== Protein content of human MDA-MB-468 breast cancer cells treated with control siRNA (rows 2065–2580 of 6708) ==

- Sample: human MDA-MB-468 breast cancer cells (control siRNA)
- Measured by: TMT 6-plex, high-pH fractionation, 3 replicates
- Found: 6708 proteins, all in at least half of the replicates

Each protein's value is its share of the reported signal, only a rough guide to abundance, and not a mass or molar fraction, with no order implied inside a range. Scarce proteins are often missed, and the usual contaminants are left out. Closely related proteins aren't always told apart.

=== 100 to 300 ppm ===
- CFAP298 [P57076]
- MRPL39 [Q9NYK5]
- OTULIN [Q96BN8]

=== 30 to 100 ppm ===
- AAAS [Q9NRG9]
- AASDHPPT [Q9NRN7]
- ABCF3 [Q9NUQ8]
- ABHD10 [Q9NUJ1]
- ABHD11 [Q8NFV4]
- ABHD12 [Q8N2K0]
- ABHD14B [Q96IU4]
- ABHD16A [O95870]
- ACBD3 [Q9H3P7]
- ACOT9 [Q9Y305]
- ACYP2 [P14621]
- ADPRS [Q9NX46]
- AFG2B [Q9BVQ7]
- AGRN [O00468]
- AIF1L [Q9BQI0]
- AK3 [Q9UIJ7]
- AKAP13 [Q12802]
- AKAP8L [Q9ULX6]
- ALDH1B1 [P30837]
- ANKLE2 [Q86XL3]
- ANPEP [P15144]
- AP1S1 [P61966]
- AP2S1 [M0QYZ2]
- APIP [Q96GX9]
- APOBEC3B [B0QYD3]
- ARAF [P10398]
- ARAP1 [Q96P48]
- ARF6 [P62330]
- ARFGAP1 [Q8N6T3]
- ARFGEF2 [Q9Y6D5]
- ARHGEF7 [Q14155]
- ARIH1 [Q9Y4X5]
- ARL3 [P36405]
- ARMC1 [Q9NVT9]
- ARRB1 [P49407]
- ASL [P04424]
- ATG3 [Q9NT62]
- ATP5IF1 [Q9UII2]
- ATP6AP1 [Q15904]
- ATP6V1G1 [O75348]
- ATXN2 [Q99700]
- BAG3 [O95817]
- BAZ1A [Q9NRL2]
- BCAR1 [P56945]
- BCAT2 [O15382]
- BLMH [Q13867]
- BLTP3A [Q6BDS2]
- BRK1 [Q8WUW1]
- BTAF1 [O14981]
- C17orf75 [J9JIC5]
- C8orf33 [Q9H7E9]
- CAMK2D [E9PF82]
- CAMSAP3 [Q9P1Y5]
- CASP8 [Q14790]
- CAV1 [Q03135]
- CBL [P22681]
- CBR3 [O75828]
- CBX1 [P83916]
- CC2D1B [Q5T0F9]
- CCDC86 [Q9H6F5]
- CCDC93 [Q567U6]
- CD82 [P27701]
- CDC20 [Q12834]
- CDC40 [O60508]
- CDC42BPB [Q9Y5S2]
- CDC42BPG [Q6DT37]
- CDH1 [P12830]
- CDK13 [Q14004]
- CEBPB [P17676]
- CELF1 [G5EA30]
- CHAMP1 [Q96JM3]
- CHMP1A [Q9HD42]
- CHMP2A [O43633]
- CHMP5 [Q9NZZ3]
- CHMP7 [Q8WUX9]
- CHP1 [Q99653]
- CHTOP [Q9Y3Y2]
- CISD1 [Q9NZ45]
- CISD2 [Q8N5K1]
- CIT [O14578]
- CLASP2 [O75122]
- CLPP [Q16740]
- CLPTM1L [Q96KA5]
- CMAS [Q8NFW8]
- CNNM3 [Q8NE01]
- CNNM4 [Q6P4Q7]
- COA7 [Q96BR5]
- COG1 [Q8WTW3]
- COG3 [Q96JB2]
- COG5 [Q9UP83]
- COPS3 [Q9UNS2]
- COPS7A [Q9UBW8]
- CORO7 [P57737]
- COX6C [P09669]
- CPD [O75976]
- CPSF2 [Q9P2I0]
- CPSF3 [Q9UKF6]
- CRK [P46108]
- CRKL [P46109]
- CSTF1 [Q05048]
- CTAGE5 [G3V599]
- CWF19L1 [Q69YN2]
- CXADR [P78310]
- CYB5R1 [Q9UHQ9]
- DAXX [Q9UER7]
- DAZAP1 [Q96EP5]
- DBT [P11182]
- DCPS [Q96C86]
- DCUN1D1 [Q96GG9]
- DCXR [Q7Z4W1]
- DDT [J3KQ18]
- DDX10 [Q13206]
- DDX39A [O00148]
- DDX60 [Q8IY21]
- DHCR7 [Q9UBM7]
- DHFR [P00374]
- DHPS [P49366]
- DHX36 [Q9H2U1]
- DHX8 [Q14562]
- DIABLO [Q9NR28]
- DIMT1 [Q9UNQ2]
- DLG5 [Q8TDM6]
- DLGAP5 [Q15398]
- DNAJC11 [Q9NVH1]
- DNTTIP2 [Q5QJE6]
- DOP1B [Q9Y3R5]
- EEF1A2 [Q05639]
- EEFSEC [P57772]
- EFHD2 [Q96C19]
- EIF2B5 [Q13144]
- ELOA [Q14241]
- ELOVL1 [Q9BW60]
- ELP3 [Q9H9T3]
- EMC8 [O43402]
- ENOPH1 [Q9UHY7]
- EP300 [Q09472]
- ERC1 [X6RLX0]
- ERCC6L [Q2NKX8]
- ERGIC1 [Q969X5]
- ERLIN1 [O75477]
- ESD [P10768]
- FAM162A [Q96A26]
- FAM3C [Q92520]
- FAM91A1 [Q658Y4]
- FAM98A [Q8NCA5]
- FHL2 [J3KNW4]
- FHOD1 [Q9Y613]
- FIP1L1 [Q6UN15]
- FKBP9 [O95302]
- FN3KRP [Q9HA64]
- FNBP1L [Q5T0N5]
- FNTA [P49354]
- FRYL [O94915]
- FTH1 [P02794]
- GABARAPL2 [P60520]
- GADD45GIP1 [Q8TAE8]
- GALK1 [P51570]
- GAN [Q9H2C0]
- GATAD2B [Q8WXI9]
- GCC1 [Q96CN9]
- GDA [Q9Y2T3]
- GEMIN4 [P57678]
- GET4 [Q7L5D6]
- GHITM [Q9H3K2]
- GJA9-MYCBP [A0A087WV05]
- GLB1 [P16278]
- GLTP [Q9NZD2]
- GMFB [P60983]
- GNA11 [P29992]
- GNAS [P63092]
- GNG12 [Q9UBI6]
- GPRIN1 [Q7Z2K8]
- GPX1 [P07203]
- GPX4 [A0A087WT12]
- GRIPAP1 [Q4V328]
- GTF2F1 [P35269]
- GTPBP1 [O00178]
- GUSB [P08236]
- H1-3 [P16402]
- H3-3A [P84243]
- HARS2 [P49590]
- HDGFL2 [Q7Z4V5]
- HEBP1 [Q9NRV9]
- HMBS [P08397]
- HNMT [P50135]
- HOOK3 [Q86VS8]
- HSPA4L [O95757]
- IGF2BP2 [F8W930]
- ILK [Q13418]
- IMPA1 [P29218]
- IRF2BP1 [Q8IU81]
- IRF2BPL [Q9H1B7]
- IRGQ [Q8WZA9]
- ISOC2 [Q96AB3]
- ITGA6 [P23229]
- IWS1 [Q96ST2]
- JPT1 [Q9UK76]
- JPT2 [Q9H910]
- KANK2 [Q63ZY3]
- KDM2A [Q9Y2K7]
- KIF20A [O95235]
- KIF2A [O00139]
- KLC3 [Q6P597]
- KMO [O15229]
- KYAT3 [Q6YP21]
- LAMP2 [P13473]
- LANCL1 [O43813]
- LAS1L [Q9Y4W2]
- LPCAT1 [Q8NF37]
- LPGAT1 [Q92604]
- LRRC1 [Q9BTT6]
- LRWD1 [Q9UFC0]
- LSM14A [Q8ND56]
- LSM14B [Q9BX40]
- M6PR [P20645]
- MAD1L1 [Q9Y6D9]
- MAGT1 [A0A087WU53]
- MAN2B1 [O00754]
- MAP7D1 [Q3KQU3]
- MAPK3 [P27361]
- MAPKAPK2 [P49137]
- MAVS [Q7Z434]
- MBNL1 [Q9NR56]
- MCMBP [Q9BTE3]
- MCU [Q8NE86]
- MEAK7 [Q6P9B6]
- MED23 [Q5JWT2]
- MEPCE [Q7L2J0]
- METAP1 [P53582]
- METAP2 [F8VQZ7]
- MIOS [Q9NXC5]
- MLH1 [P40692]
- MME [P08473]
- MOB1B [Q7L9L4]
- MPRIP [Q6WCQ1]
- MRPL1 [Q9BYD6]
- MRPL3 [E7ETU7]
- MRPL38 [Q96DV4]
- MRPL45 [A0A087X2D5]
- MRPS15 [P82914]
- MTA1 [Q13330]
- MTX2 [O75431]
- MYDGF [Q969H8]
- NCEH1 [Q6PIU2]
- NCLN [Q969V3]
- NCOR2 [Q9Y618]
- NDC1 [Q9BTX1]
- NDUFA13 [Q9P0J0]
- NDUFA4 [O00483]
- NDUFA5 [Q16718]
- NDUFAF7 [Q7L592]
- NDUFB10 [O96000]
- NDUFB6 [O95139]
- NDUFV2 [E7EPT4]
- NELFB [Q8WX92]
- NEMF [O60524]
- NFIX [Q14938]
- NFS1 [Q9Y697]
- NHERF2 [Q15599]
- NHP2 [Q9NX24]
- NIPSNAP3A [Q9UFN0]
- NOL11 [Q9H8H0]
- NOL8 [Q76FK4]
- NOTCH3 [Q9UM47]
- NRAS [P01111]
- NSA2 [O95478]
- NTPCR [Q9BSD7]
- NUCB2 [A0A087WSV8]
- NUMB [P49757]
- NUSAP1 [Q9BXS6]
- NUTF2 [P61970]
- OCIAD2 [Q56VL3]
- OCRL [Q01968]
- OGFOD1 [Q8N543]
- ORC4 [O43929]
- OSTF1 [Q92882]
- OXA1L [J3KNA0]
- OXR1 [Q8N573]
- P4HA1 [P13674]
- PAAF1 [Q9BRP4]
- PAIP1 [Q9H074]
- PAK4 [O96013]
- PALLD [Q8WX93]
- PALMD [Q9NP74]
- PANK4 [Q9NVE7]
- PAPSS2 [O95340]
- PARP10 [E9PNI7]
- PARP2 [Q9UGN5]
- PARP9 [Q8IXQ6]
- PATL1 [Q86TB9]
- PCCA [P05165]
- PCCB [E7EX59]
- PDCD10 [Q9BUL8]
- PDCL3 [Q9H2J4]
- PDIA5 [Q14554]
- PDK3 [Q15120]
- PDLIM7 [Q9NR12]
- PDPR [Q8NCN5]
- PEA15 [Q15121]
- PFDN1 [O60925]
- PGRMC2 [O15173]
- PHC2 [Q8IXK0]
- PHF3 [Q92576]
- PHF6 [Q8IWS0]
- PI4KA [J3KN10]
- PIGO [Q8TEQ8]
- PLK1 [P53350]
- PLPBP [O94903]
- PMVK [Q15126]
- POLDIP2 [Q9Y2S7]
- POLR2E [P19388]
- PPM1A [P35813]
- PPM1B [O75688]
- PPP2R5E [Q16537]
- PPP4R1 [Q8TF05]
- PPP4R3A [Q6IN85]
- PPP6C [O00743]
- PPP6R1 [Q9UPN7]
- PQBP1 [O60828]
- PRC1 [O43663]
- PRIM2 [P49643]
- PRKAA1 [Q13131]
- PRKAG1 [P54619]
- PRKAR2B [P31323]
- PSMB9 [P28065]
- PSMD9 [O00233]
- PSME3IP1 [Q9GZU8]
- PTGES [O14684]
- PTRHD1 [Q6GMV3]
- PURA [Q00577]
- PUS7 [Q96PZ0]
- PXN [P49023]
- PYCR2 [Q96C36]
- QRSL1 [Q9H0R6]
- RAB18 [Q9NP72]
- RAB21 [Q9UL25]
- RAB23 [Q9ULC3]
- RAB25 [P57735]
- RAB35 [Q15286]
- RABEP1 [Q15276]
- RABGGTA [Q92696]
- RACGAP1 [Q9H0H5]
- RAD23A [P54725]
- RANBP9 [Q96S59]
- RAP2C [Q9Y3L5]
- RAPH1 [Q70E73]
- RARS2 [Q5T160]
- RBBP5 [Q15291]
- RBBP9 [O75884]
- RBM10 [P98175]
- RBM12 [Q9NTZ6]
- RBM12B [Q8IXT5]
- RBM27 [Q9P2N5]
- RBM34 [P42696]
- RBM47 [A0AV96]
- RBPMS [Q93062]
- RCL1 [Q9Y2P8]
- RCN2 [Q14257]
- RELA [Q04206]
- REPS1 [Q96D71]
- RETSAT [Q6NUM9]
- RFC3 [P40938]
- RHOC [P08134]
- RHOT2 [Q8IXI1]
- RIGI [O95786]
- RIOK1 [Q9BRS2]
- RIPK1 [Q13546]
- RMDN3 [Q96TC7]
- RNF40 [O75150]
- RNPS1 [Q15287]
- RPA2 [P15927]
- RPL37 [P61927]
- RRAGC [Q9HB90]
- RREB1 [Q92766]
- RRP7A [Q9Y3A4]
- RSU1 [Q15404]
- RTN3 [O95197]
- RTN4IP1 [Q8WWV3]
- RWDD1 [Q9H446]
- S100A4 [P26447]
- SAMD9 [Q5K651]
- SARG [Q9BW04]
- SARS2 [M0QWZ7]
- SCAMP3 [O14828]
- SCYL2 [Q6P3W7]
- SEC24D [O94855]
- SELENOH [Q8IZQ5]
- SEPTIN6 [Q14141]
- SF3B4 [Q15427]
- SH3BGRL3 [A0A087WV23]
- SIPA1L3 [O60292]
- SLC25A1 [P53007]
- SLC25A10 [Q9UBX3]
- SLC25A12 [O75746]
- SLC25A6 [P12236]
- SLC27A4 [Q6P1M0]
- SLC2A1 [P11166]
- SLC35B2 [Q8TB61]
- SLC4A2 [P04920]
- SLC4A7 [Q9Y6M7]
- SLC7A5 [Q01650]
- SLFN5 [Q08AF3]
- SMAP1 [Q8IYB5]
- SMARCD2 [Q92925]
- SMNDC1 [O75940]
- SMPD4 [H7BXF4]
- SNAP23 [O00161]
- SNRPB2 [P08579]
- SNRPE [P62304]
- SNTB1 [Q13884]
- SNX27 [Q96L92]
- SNX9 [Q9Y5X1]
- SORBS1 [Q9BX66]
- SORT1 [Q99523]
- SOS1 [Q07889]
- SPAG1 [Q07617]
- SPAST [Q9UBP0]
- SPG7 [Q9UQ90]
- SPINT2 [O43291]
- SRM [P19623]
- SRP9 [P49458]
- SRSF10 [O75494]
- SRSF4 [Q08170]
- STAM [Q92783]
- STIM1 [G0XQ39]
- STK3 [Q13188]
- STK38 [Q15208]
- STRIP1 [Q5VSL9]
- STX7 [O15400]
- STXBP3 [O00186]
- SULT1A1 [P50225]
- SUMO1 [B8ZZN6]
- SUPV3L1 [Q8IYB8]
- SYAP1 [Q96A49]
- TAF15 [Q92804]
- TAPBP [O15533]
- TBC1D1 [Q86TI0]
- TBC1D9B [Q66K14]
- TBCC [Q15814]
- TBK1 [Q9UHD2]
- TDRD7 [Q8NHU6]
- TEAD3 [Q99594]
- TEX10 [Q9NXF1]
- TFAP2A [Q96SH1]
- TFIP11 [Q9UBB9]
- THOC6 [Q86W42]
- THYN1 [Q9P016]
- TK1 [P04183]
- TLN2 [Q9Y4G6]
- TM9SF1 [E9PSI1]
- TM9SF4 [Q92544]
- TMEM109 [Q9BVC6]
- TMEM33 [P57088]
- TMTC3 [Q6ZXV5]
- TMX2 [Q9Y320]
- TNPO2 [O14787]
- TOE1 [Q96GM8]
- TOMM20 [Q15388]
- TPBG [Q13641]
- TPMT [P51580]
- TRIM16 [O95361]
- TRIM33 [Q9UPN9]
- TRIO [O75962]
- TRIP11 [Q15643]
- TRRAP [Q9Y4A5]
- TSPO [P30536]
- TTK [P33981]
- TXNDC17 [Q9BRA2]
- TXNDC9 [O14530]
- TXNRD2 [Q9NNW7]
- UBA5 [Q9GZZ9]
- UBE2T [Q9NPD8]
- UBE2V2 [Q15819]
- UBE3A [Q05086]
- UBE4B [O95155]
- UBL4A [P11441]
- UBXN1 [Q04323]
- UBXN4 [Q92575]
- UBXN6 [Q9BZV1]
- UFC1 [Q9Y3C8]
- UGDH [O60701]
- UIMC1 [Q96RL1]
- UPP1 [Q16831]
- UQCRQ [O14949]
- USP15 [Q9Y4E8]
- USP36 [Q9P275]
- UTP11 [Q9Y3A2]
- UTP18 [Q9Y5J1]
- UTP3 [Q9NQZ2]
- UTP6 [Q9NYH9]
- VARS2 [Q5ST30]
- VIRMA [Q69YN4]
- VPS11 [A0A087WXL6]
- WASF2 [Q9Y6W5]
- WASHC2A [Q641Q2]
- WASHC5 [Q12768]
- WASL [O00401]
- WDHD1 [O75717]
- WDR18 [Q9BV38]
- WDR26 [Q9H7D7]
- WDR33 [Q9C0J8]
- WDR6 [A0A087X295]
- WIPI2 [Q9Y4P8]
- WIZ [M0QXA7]
- XRN1 [Q8IZH2]
- YAP1 [P46937]
- YARS2 [Q9Y2Z4]
- YME1L1 [Q96TA2]
- ZC3H14 [Q6PJT7]
- ZC3H4 [Q9UPT8]
- ZMYND8 [Q9ULU4]
- ZNF598 [Q86UK7]
- ZNF622 [Q969S3]